**Profilin-2 (PFN2) in Bos taurus**

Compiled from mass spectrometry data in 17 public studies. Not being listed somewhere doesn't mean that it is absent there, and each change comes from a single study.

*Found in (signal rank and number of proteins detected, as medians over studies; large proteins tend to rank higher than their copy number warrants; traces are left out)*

- myoblasts  no. 470 of 4800 (1 study)
- cumulus cells  no. 400 of 2100 (1 study)
- vitreous humor  no. 320 of 1200 (1 study)
- submandibular gland  no. 540 of 3100 (1 study)
- skeletal muscle  no. 330 of 590 (2 studies, 100 to 570)
- cerebral cortex  no. 510 of 1200 (1 study)
- oocytes  no. 580 of 840 (1 study)
- arcuate nucleus  no. 1500 of 4300 (1 study)
- kidney  no. 1800 of 5200 (1 study)
- anterior pituitary  no. 1600 of 3800 (1 study)
- granulosa cells  no. 1900 of 4100 (1 study)
- testis  no. 3000 of 4400 (1 study)

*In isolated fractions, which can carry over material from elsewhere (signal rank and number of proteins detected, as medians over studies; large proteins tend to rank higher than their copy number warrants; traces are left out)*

- vitreous humor, extracellular vesicles  no. 150 of 970 (1 study)
- ovarian cortex, decellularized extracellular matrix  no. 380 of 1900 (1 study)
- ovarian medulla, decellularized extracellular matrix  no. 460 of 2200 (1 study)
- oviduct, decellularized extracellular matrix  no. 530 of 2500 (1 study)
- rod outer segments, membranes  no. 860 of 2900 (1 study)

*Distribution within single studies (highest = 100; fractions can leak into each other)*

- ovarian cortex decellularized extracellular matrix 100, ovarian medulla decellularized extracellular matrix 85, oviduct decellularized extracellular matrix 81, endometrium decellularized extracellular matrix 42

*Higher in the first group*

- heat inactivation after EV depletion vs no heat inactivation — small extracellular vesicles isolated by ultracentrifugation from foetal bovine serum — 2.1× (n=3)
- heat inactivation after EV depletion vs heat inactivation before EV depletion — small extracellular vesicles isolated by ultracentrifugation from foetal bovine serum — 2.2× (n=3)

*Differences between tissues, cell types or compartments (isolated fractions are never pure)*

- endometrium vs oviduct — Bos taurus decellularized extracellular matrix — 1.9× lower (n=10)
- outer cortex region 2 vs inner cortex — soluble fraction of lens cortex fiber cells from bovine lenses — 1.6× higher (n=4)